## Cep170 – Centrosomal protein of 170 kDa isoform X3, Mesocricetus auratus [A0A1U8C5A8]

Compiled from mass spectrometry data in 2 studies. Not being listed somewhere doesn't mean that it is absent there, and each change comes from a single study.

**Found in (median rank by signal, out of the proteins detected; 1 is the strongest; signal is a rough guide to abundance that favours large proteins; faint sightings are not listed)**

- BHK-21 cells: rank 950 of 7000 (1 study)
- inferior colliculus: rank 2500 of 5000 (1 study)

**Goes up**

- 4 °C cold exposure vs 37 °C, in hamster BHK-21 fibroblast cells: 1.4× (n=4)